== MRPL33, Large ribosomal subunit protein bL33m, Homo sapiens ==

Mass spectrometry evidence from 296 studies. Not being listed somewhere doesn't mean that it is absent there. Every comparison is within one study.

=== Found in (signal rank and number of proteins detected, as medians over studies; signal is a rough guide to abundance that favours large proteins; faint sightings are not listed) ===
• induced hepatocytes: no. 790 of 5900 (1 study)
• HCC1937 cells: no. 870 of 4100 (1 study)
• MV4-11 cells: no. 1200 of 7400 (3 studies, 1200 to 3600)
• IMR-90 cells: no. 1200 of 7500 (1 study)
• microglia: no. 1800 of 7200 (1 study)
• iPSC-derived dopaminergic neurons: no. 2100 of 8800 (1 study)
• GP2d cells: no. 1900 of 6700 (1 study)
• glioma stem cells: no. 2000 of 7000 (3 studies, 1800 to 2200)
• iPSC-derived cardiomyocytes: no. 2300 of 8500 (2 studies, 1200 to 3300)
• renal proximal tubular epithelial cells (Homo sapiens with BK polyomavirus): no. 2200 of 6400 (1 study)
• renal proximal tubular epithelial cells: no. 2200 of 6400 (1 study)
• SK-N-BE(2) cells: no. 2300 of 6600 (2 studies, 1300 to 3200)
• DLD-1 cells: no. 2700 of 9300 (2 studies, 2000 to 3400)
• RD cells: no. 2500 of 7700 (2 studies, 1700 to 3300)
• MCF10A cells: no. 2500 of 7400 (3 studies, 1700 to 4500)
• low-grade serous ovarian carcinoma cell lines: no. 2100 of 5500 (1 study)
• EBC-1 cells: no. 2500 of 7100 (1 study)
• THP-1 macrophages: no. 2200 of 5500 (2 studies, 1900 to 2400)
• BT-20 cells: no. 1900 of 4000 (1 study)
• double-positive cells: no. 2300 of 5800 (1 study)
• neurons: no. 2300 of 5800 (1 study)
• jejunal enterocytes: no. 2400 of 6200 (1 study)
• SW480 cells: no. 2900 of 8500 (3 studies, 2000 to 3100)
• HFFF-TERT fibroblasts: no. 2400 of 5700 (1 study)
• HT-29 cells: no. 2800 of 8300 (4 studies, 1800 to 3700)
• bone marrow plasma cells: no. 1700 of 2800 (1 study)
• skin tumor: no. 2500 of 6500 (1 study)
• MDA-MB-415 cells: no. 2000 of 4000 (1 study)
• HFFF-TERT fibroblasts (Homo sapiens with Vaccinia virus): no. 2400 of 5800 (1 study)
• SUM159PT cells: no. 2300 of 5400 (2 studies, 1600 to 3100)
• peripheral blood mononuclear cells: no. 2600 of 6600 (1 study)
• VL-17A cells: no. 2500 of 6100 (1 study)
• T2 cells: no. 2200 of 4700 (1 study)
• NCI-H1975 cells: no. 3000 of 7900 (1 study)
• jejunal mucosa: no. 2700 of 6400 (1 study)
• MD55A3 cells: no. 2900 of 7700 (1 study)
• neural progenitor cells: no. 2900 of 7300 (3 studies, 2500 to 4900)
• LNCaP cells: no. 2700 of 6400 (2 studies, 2300 to 3200)
• 22Rv1 cells: no. 2600 of 6000 (3 studies, 2500 to 3100)
• fibroblasts (Homo sapiens with Human betaherpesvirus 5): no. 2900 of 6900 (1 study)
• HaCaT cells: no. 3200 of 8400 (3 studies, 2500 to 4800)
• heart left ventricle: no. 2800 of 6800 (2 studies, 2300 to 3400)
• U2OS cells: no. 3200 of 8700 (3 studies, 3000 to 4300)
• mobilized peripheral blood CD34+ cells: no. 3200 of 8300 (1 study)
• prostate tumor orthograft (Homo sapiens with Mus musculus): no. 1900 of 3000 (1 study)
• CuFi-5 cells: no. 2200 of 3700 (1 study)
• K562 cells: no. 3100 of 7200 (6 studies, 2200 to 4400)
• SK-N-SH cells (Homo sapiens with Severe acute respiratory syndrome coronavirus 2): no. 2500 of 4600 (1 study)
• RPE1 cells: no. 2000 of 2900 (1 study)
• KYSE-270 cells: no. 3400 of 8300 (1 study)
• A549 cells: no. 3300 of 7700 (10 studies, middle half 2500 to 4200)
• TT cells: no. 3400 of 8100 (1 study)
• AML cells: no. 3000 of 6600 (1 study)
• HaCaT cells (Homo sapiens with Human alphaherpesvirus 1): no. 3000 of 6600 (1 study)
• leukemic stem/progenitor cells: no. 3300 of 7800 (1 study)
• U-87 MG cells: no. 3400 of 7900 (2 studies, 2600 to 4100)
• T-REx-293 cells: no. 3600 of 8900 (1 study)
• CD4+ T cells: no. 3300 of 7700 (1 study)
• dermal fibroblasts: no. 3100 of 6400 (3 studies, 3000 to 3800)
• prostate cancer cells: no. 3500 of 8400 (2 studies, 2900 to 4100)
• MRC-5 cells: no. 2300 of 3500 (1 study)
• A549-ACE2 cells (Homo sapiens with Severe acute respiratory syndrome-related coronavirus): no. 2900 of 5700 (1 study)
• embryonic stem cells: no. 3300 of 7200 (3 studies, 3100 to 4400)
• A549-ACE2 cells (Homo sapiens with Severe acute respiratory syndrome coronavirus 2): no. 2900 of 5700 (1 study)
• MCF-7 cells: no. 3400 of 7400 (11 studies, middle half 2300 to 4200)
• NCI-H2030 cells: no. 3500 of 7900 (1 study)
• Huh7 cells: no. 3400 of 7600 (7 studies, 2200 to 6400)
• HLE-B3 cells: no. 2700 of 4600 (1 study)
• HepG2 cells: no. 3500 of 7700 (11 studies, middle half 2500 to 4300)
• HEK293 cells: no. 3400 of 7300 (18 studies, middle half 2500 to 4400)
• NB1 cells: no. 3700 of 8300 (2 studies, 3400 to 4000)
• A431 cells: no. 3600 of 7900 (3 studies, 2400 to 4400)
• skin organoid epidermis: no. 3400 of 7100 (1 study)
• THP-1 cells (Homo sapiens with Semliki Forest virus): no. 2900 of 4900 (1 study)
• PSN1 cells: no. 3800 of 8900 (1 study)
• pericytes: no. 3300 of 6500 (1 study)
• intracellular in epithelial cells (Pseudomonas aeruginosa with Homo sapiens): no. 2700 of 4200 (1 study)
• pericytes (Homo sapiens with Severe acute respiratory syndrome coronavirus 2): no. 3300 of 6500 (1 study)
• gastric cancer cell lines: no. 3500 of 7500 (1 study)
• RH36 cells: no. 2700 of 4300 (1 study)
• umbilical vein endothelial cells: no. 3300 of 6200 (2 studies, 3200 to 3400)
• fibroblasts: no. 3400 of 6800 (1 study)
• SNU-C5 cells (Homo sapiens with Escherichia coli): no. 4000 of 9100 (1 study)
• EA.hy926 cells: no. 3700 of 7900 (2 studies, 3300 to 4200)
• OKF6/TERT1 cells: no. 2700 of 4100 (1 study)
• BLM cells: no. 3800 of 7700 (1 study)
• A549-ACE2 cells: no. 3200 of 5700 (1 study)
• SNU-C5 cells: no. 3800 of 8000 (1 study)
• K029A cells: no. 3500 of 6600 (1 study)
• SK-MEL-2 cells: no. 3900 of 8000 (1 study)
• PEO1 cells: no. 3400 of 6300 (1 study)
• heart: no. 2900 of 4400 (1 study)
• pericytes (Homo sapiens with Human immunodeficiency virus 1 with Severe acute respiratory syndrome coronavirus 2): no. 3500 of 6500 (1 study)
• HCT116 cells: no. 3700 of 7400 (9 studies, middle half 3300 to 4000)
• Jurkat cells: no. 3800 of 7500 (3 studies, 2700 to 3800)
• interventricular septum: no. 3200 of 5400 (1 study)
• SK-MEL-147 cells: no. 3900 of 8000 (1 study)
• HUVEC: no. 4100 of 8900 (2 studies, 2900 to 5300)
• cardiac organoids: no. 3600 of 6600 (1 study)
• SU.86.86 cells: no. 3900 of 7900 (1 study)
• KMS-34 cells: no. 3000 of 4700 (1 study)
• SW1990 cells: no. 3700 of 7000 (1 study)
• AGS cells: no. 3200 of 5300 (3 studies, 3100 to 4200)
• HL-60 cells: no. 3300 of 5500 (2 studies)
• iPSC-derived astrocytes (Homo sapiens with JC polyomavirus): no. 3900 of 7600 (1 study)
• MIA PaCa-2 cells: no. 3500 of 6100 (5 studies, 1700 to 4200)
• prostate cancer organoids: no. 3800 of 7100 (1 study)
• PC-3 cells: no. 3700 of 6900 (3 studies, 3600 to 5200)
• HEK293T cells: no. 3800 of 7100 (10 studies, middle half 3700 to 4400)
• SH-SY5Y cells: no. 4100 of 8000 (8 studies, middle half 3700 to 4800)
• luminal progenitor cells: no. 3500 of 5800 (1 study)
• BE(2)-C cells: no. 4000 of 7400 (1 study)
• OV231 cells: no. 4000 of 7200 (1 study)
• Ramos cells: no. 3800 of 6700 (2 studies, 3500 to 4200)
• MDA-MB-231 cells: no. 3700 of 6200 (9 studies, middle half 3100 to 4800)
• SK-N-BE(2) cells (Homo sapiens with Human alphaherpesvirus 3): no. 3500 of 5600 (1 study)
• Merkel cell carcinoma xenograft tumor (Homo sapiens with Mus musculus): no. 5000 of 11000 (1 study)
• A549 cells (Homo sapiens with Influenza A virus): no. 4500 of 8800 (2 studies, 3500 to 5500)
• HT-1080 cells: no. 4400 of 8200 (3 studies, 1500 to 5700)
• DKFZ-BT40 cells: no. 3700 of 5600 (1 study)
• enteroids: no. 3900 of 6300 (1 study)
• MEG-01 cells: no. 4200 of 7400 (1 study)
• iPSC-derived neurons: no. 4000 of 6800 (4 studies, 1800 to 4800)
• HFFF-TERT fibroblasts (Homo sapiens with Human betaherpesvirus 5): no. 4100 of 7000 (2 studies, 3800 to 4400)
• lung endothelial cells: no. 4500 of 8500 (1 study)
• lymphoma cell lines: no. 4700 of 9100 (1 study)
• MDA-MB-468 cells: no. 5100 of 11000 (1 study)
• MM.1S cells: no. 3700 of 5400 (7 studies, 2500 to 5400)
• LPS141 cells: no. 4500 of 8200 (1 study)
• PANC-1 cells: no. 4500 of 8200 (2 studies, 3500 to 5600)
• LS180 cells: no. 5200 of 11000 (1 study)
• peripheral blood leukemia cells: no. 3800 of 5800 (1 study)
• kidney cortex: no. 4000 of 6200 (1 study)
• PNT1A cells: no. 3700 of 5300 (1 study)
• MOLT-4 cells: no. 4000 of 6100 (1 study)
• hepatocytes: no. 3700 of 5200 (1 study)
• LP-1 cells: no. 4600 of 8100 (1 study)
• PLB-985 cells: no. 3900 of 5900 (1 study)
• KM12 cells: no. 4200 of 6700 (1 study)
• giant cell tumor of bone cells: no. 4300 of 7000 (1 study)
• VCaP cells: no. 4100 of 6300 (2 studies, 3700 to 4400)
• DKFZ-BT66 cells: no. 3900 of 5700 (1 study)
• A375 cells: no. 4100 of 6500 (6 studies, 3000 to 4700)
• hepatic stellate cells: no. 4100 of 6400 (1 study)
• WM239A cells: no. 4300 of 7200 (1 study)
• retinal pigment epithelium: no. 4400 of 7100 (1 study)
• ovarian tumor: no. 4900 of 8900 (1 study)
• LS1034 cells: no. 4600 of 7900 (1 study)
• memory T cells: no. 3900 of 5500 (1 study)
• HMC3 cells: no. 4700 of 8100 (2 studies, 4600 to 4800)
• iPSC-derived myoblasts: no. 4000 of 5700 (1 study)
• SK-MEL-28 cells: no. 5500 of 11000 (1 study)
• proximal tubular epithelial cells: no. 4200 of 6400 (1 study)
• Huh7 cells (Homo sapiens with Severe acute respiratory syndrome coronavirus 2): no. 4600 of 7600 (1 study)
• skin fibroblasts: no. 4000 of 5700 (3 studies, 2300 to 4200)
• kidney endothelial cells: no. 4900 of 8500 (1 study)
• GAMG cells: no. 4500 of 7400 (1 study)
• cultured cancer cells: no. 4800 of 8300 (1 study)
• SW620 cells: no. 4500 of 7200 (2 studies, 3600 to 5400)
• cervical squamous cell carcinoma cells: no. 4200 of 6300 (1 study)
• NCI-H929 cells: no. 4900 of 8500 (1 study)
• iPSC-derived astrocytes: no. 4400 of 6800 (3 studies, 2200 to 4700)
• bone marrow mesenchymal stem cells: no. 4500 of 7100 (1 study)
• osteosarcoma cells: no. 4500 of 7100 (1 study)
• iPSC-derived cardiac cells: no. 4500 of 6800 (1 study)
• iPSC-derived macrophages: no. 5200 of 9100 (1 study)
• QBI-293 cells: no. 4600 of 7000 (1 study)
• endothelial colony forming cells: no. 5000 of 8300 (1 study)
• RKO cells: no. 4700 of 7400 (1 study)
• aortic endothelial cells: no. 5100 of 8600 (1 study)
• induced pluripotent stem cells: no. 4900 of 7900 (7 studies, 680 to 6100)
• OPM-2 cells: no. 5000 of 8100 (1 study)
• brain endothelial cells: no. 5200 of 8500 (1 study)
• blood outgrowth endothelial cells: no. 5100 of 8300 (1 study)
• mesenchymal stem cells: no. 4900 of 7500 (1 study)
• SW1463 cells: no. 5200 of 8600 (1 study)
• 293T cells: no. 4900 of 7600 (1 study)
• SaOS-2 cells: no. 4800 of 7000 (1 study)
• JJN-3 cells: no. 5300 of 8400 (1 study)
• liver endothelial cells: no. 5300 of 8400 (1 study)
• 293T cells (Homo sapiens with Severe acute respiratory syndrome coronavirus 2): no. 5100 of 7600 (1 study)
• embryoid bodies: no. 5700 of 9500 (1 study)
• COR-L24 cells: no. 5400 of 8500 (1 study)
• 1321N1 cells: no. 6200 of 11000 (1 study)
• lung: no. 5600 of 8800 (1 study)
• A-498 cells: no. 5200 of 7400 (1 study)
• cardiac endothelial cells: no. 5600 of 8400 (1 study)
• HMy2.C1R cells: no. 5400 of 7700 (1 study)

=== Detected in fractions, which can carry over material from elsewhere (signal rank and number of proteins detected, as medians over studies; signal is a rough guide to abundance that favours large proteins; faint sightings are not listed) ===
• mammary epithelial cells, ribosomes: no. 140 of 880 (1 study)
• K562 cells, mitochondria: no. 390 of 3100 (1 study)
• IMR-90 cells, insoluble fraction: no. 630 of 7300 (1 study)
• U2OS cells, mitochondrial membranes: no. 500 of 3600 (1 study)
• HEK293T cells, mitochondria: no. 470 of 2800 (2 studies, 400 to 530)
• K562 cells, mitochondria soluble fraction: no. 600 of 2200 (1 study)
• HEK293 cells, mitochondria: no. 970 of 3600 (2 studies, 740 to 1200)
• U2OS cells, mitochondria-enriched membranes: no. 1000 of 3900 (1 study)
• iPSC-derived cardiac fibroblast matrix, decellularized extracellular matrix: no. 1600 of 5700 (1 study)
• IMR-90 cells, soluble fraction: no. 1700 of 7100 (1 study)

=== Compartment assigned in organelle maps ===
• mitochondrion: Flp-In 293 cells, MRC-5 cells, HEK293 cells, SGBS adipocytes, THP-1 cells, A549 cells

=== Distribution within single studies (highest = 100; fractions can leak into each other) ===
• SK-BR-3 cells 100, LCC2 cells 75, MCF7 cells 67, HCC1569 cells 66, down to HCC1937 cells 50
• MN-60 cells 100, MHH-CALL-4 cells 96, ALL-PO cells 87, COG-LL-356h cells 87, down to LC4-1 cells 32
• TT cells 100, KYSE-270 cells 93, SU.86.86 cells 66, COR-L24 cells 33
• HepG2 cells 100, HuH-1 cells 74, HuH-6 cells 65, SNU-182 cells 65, down to SNU-387 cells 44
• NCI-H1975 cells 100, K562 cells 84, NCI-H2030 cells 75, A431 cells 72, down to LPS141 cells 42
• HepG2 cells 100, HuH-1 cells 74, Huh-6 cells 66, SNU-182 cells 65, down to PH5CH-LTm cells 8
• fractions of MDA-MB-231 cells: motile vesicles 100, blebbisomes 71, large extracellular vesicles 14, small extracellular vesicles 9

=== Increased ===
• vemurafenib (24 h) vs untreated — human A375 melanoma cells — 1.9-fold (n=3)
• PR8 virus with NS1 F103/M106 infection vs mock — human A549 cells — 1.6-fold (n=6)
• rosiglitazone vs solvent control — adipocytes differentiated in culture from stromal vascular fraction cells of human subcutaneous adipose tissue — 2.4-fold (n=7)
• BRG1 knockout after 8 months vs early time point — human HCT116 colorectal cancer cells — 1.7-fold (n=2)
• narciclasine (24 h) vs DMSO — human HMC3 microglial cells — 2-fold (n=3)
• Torin2 (24 h) vs DMSO — human HMC3 microglial cells — 1.6-fold (n=3)
• Inflachromene (5 days) vs untreated — proliferative early-passage human IMR90 lung fibroblasts — 1.6-fold (n=3)
• day 17 of differentiation vs day 0 iPSCs — human Ff-I01 iPSCs differentiated into hepatocyte-like cells in 2D culture — 1.6-fold (n=2)
• hepatocellular carcinoma tumor vs adjacent non-tumor tissue — liver tissue from patients with hepatocellular carcinoma — 1.9-fold (n=124)
• LNCaP prostate cancer cells vs benign RWPE-1 cells, both in MEM — human LNCaP prostate cancer cells vs human RWPE-1 benign prostate epithelial cells — 2-fold (n=3)
• IGF1 supplementation vs none, day 10 of differentiation — primary human myotubes differentiated in culture from skeletal muscle myoblasts in serum-free medium — 1.7-fold (n=4)
• day 59 duct-like organoids vs day 13 pancreatic progenitors — pancreatic cells differentiated in vitro from human embryonic stem cell line HUES8 — 1.5-fold (n=3)
• 500 nM brequinar (7 days) vs DMSO — human PaTu-8902 pancreatic cancer cells — 1.5-fold (n=3)
• 5 uM brequinar (7 days) vs DMSO — human PaTu-8902 pancreatic cancer cells — 1.4-fold (n=3)
• retinoic acid in 10% FBS for 6 days vs undifferentiated — human SH-SY5Y neuroblastoma cells — 2.1-fold (n=3)
• VZV infection (22 h) vs uninfected — human SK-N-BE2 neuroblastoma cells — 2.2-fold (n=4)
• VZV infection (30 h) vs uninfected — human SK-N-BE2 neuroblastoma cells — 1.9-fold (n=4)

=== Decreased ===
• PeS-9 (4 µM, 48 h) vs DMSO vehicle — human 22Rv1 prostate cancer cells — 2.2-fold (n=3)
• DZNep vs vehicle, SARS-CoV-2 infected — human A549-ACE2 cells — quantified only in SARS-CoV-2 vehicle (n=4)
• TGS1 knockdown vs control shRNA — human acute myeloid leukaemia cells — 1.5-fold (n=3)
• LPS (24 h) vs untreated — differentiated polarized monolayers of human ARPE-19 cells — 1.9-fold (n=3)
• osteogenic induction for 14 days vs growth medium (day 0), mock control cells — human ASC/TERT1 adipose-derived mesenchymal stem cells carrying an empty vector — 2.1-fold (n=3)
• IMT1 (24 h) vs untreated — cultured human cancer cells — 2.1-fold (n=5)
• IMT1 (48 h) vs untreated — cultured human cancer cells — 3.4-fold (n=5)
• IMT1 (96 h) vs untreated — cultured human cancer cells — 4.2-fold (n=5)
• 14 days of differentiation (PBS) vs undifferentiated — human neural stem cells differentiated in culture for 14 days vs human neural stem cells in culture — 2.1-fold (n=3)
• 5 µM FRB44 vs untreated — patient-derived GNS166 glioma stem cells cultured as adherent neural stem cell cultures — 1.5-fold (n=4)
• indisulam (24 h) vs DMSO — human HCT116 cells — 2-fold (n=6)
• GTPBP8 knockout vs wild type — mitochondria isolated from human HEK293 cells — 2.4-fold (n=3)
• chronic heat stress 39 °C for 1 day vs 37 °C, wild type — human HEK293T cells — 1.6-fold (n=3)
• chronic heat stress 39 °C for 4 days vs 37 °C, Hsp90α knockout — human HEK293T cells — 2.1-fold (n=3)
• chronic heat stress 39 °C for 4 days vs 37 °C, Hsp90β knockout — human HEK293T cells — 1.5-fold (n=3)
• day 28 of neuronal differentiation vs undifferentiated iPSCs — human KOLF2.1J iPSCs differentiated into neurons in culture — 1.9-fold (n=5)
• lymphocyte-rich hepatocellular carcinoma vs adjacent normal tissue — formalin-fixed paraffin-embedded liver tissue from patients with hepatocellular carcinoma — 2.5-fold (n=13)
• hydroxychloroquine vs water control — human MIA PaCa-2 pancreatic cancer cells — quantified only in control (n=3)
• 100 nM crenolanib vs DMSO control — human MOLM-14 acute myeloid leukemia cells — 1.3-fold (n=3)
• JWJ-01-306 (3 days) vs DMSO — human pancreatic ductal adenocarcinoma cells — 1.8-fold (n=3)
• day 8 vs day 0 of neuronal induction, 3D culture — human ReNcell neural stem cells differentiated into neurons — 1.5-fold (n=2)
• day 18 vs day 0 of neuronal induction, 3D culture — human ReNcell neural stem cells differentiated into neurons — 1.9-fold (n=2)
• 10 µM TBBPA vs DMSO (8 days) — in vitro differentiated human SGBS adipocytes — 3.4-fold (n=4)
• retinoic acid then retinoic acid plus TPA in 3% FBS for 6 days vs undifferentiated — human SH-SY5Y neuroblastoma cells — 3-fold (n=3)
• MZ1-resistant vs parental — human SUM159 breast cancer cells — 1.8-fold (n=4)
• hypoxia vs normoxia, both at pH 7.4 — human SW1222 colorectal cancer cells — 1.7-fold (n=3)
• 1 nM R1881 for 28 h vs DMSO — human VCaP prostate cancer cells after 2 days in hormone-deprived medium — 1.6-fold (n=3)
• etoposide-resistant WERI-ETOR vs parental WERI-RB1 — human WERI-RB1 retinoblastoma cells — 2.1-fold (n=5)

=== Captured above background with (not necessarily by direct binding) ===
• GTPBP5::FLAG pull-down vs control HEK293T FLAG pull-down — anti-FLAG pull-downs from mitochondria of human HEK293T Flp-In T-REx cells — 14-fold (n=2)
• H1.2 pull-down vs empty beads — Strep-Tactin pull-downs from human HEK293T cell lysate — 55-fold (n=3)
• H1.2 pull-down vs beads only — Strep-tag pull-downs from human HEK293T cell lysate with recombinant H1.2 bait vs Strep-tag pull-downs from human HEK293T cell lysate with no bait protein — 26-fold (n=3)
• GFP-TRIB3 pull-down vs GFP alone — anti-GFP pull-downs from human HEK293T cells transiently expressing GFP-fusion proteins — quantified only in TRIB3 WT (n=3)

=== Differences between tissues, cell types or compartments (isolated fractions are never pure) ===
• membrane/organelle fraction vs cytosol, resting cells — Homo sapiens CD4+ T cells — 3.8-fold higher (n=3)
• HepG2 cells vs PH5CH hepatocytes — Homo sapiens — 1.9-fold higher (n=3)
• MoVes vs small EVs — extracellular vesicles from human MDA-MB-231 breast cancer cells — 10-fold higher (n=3)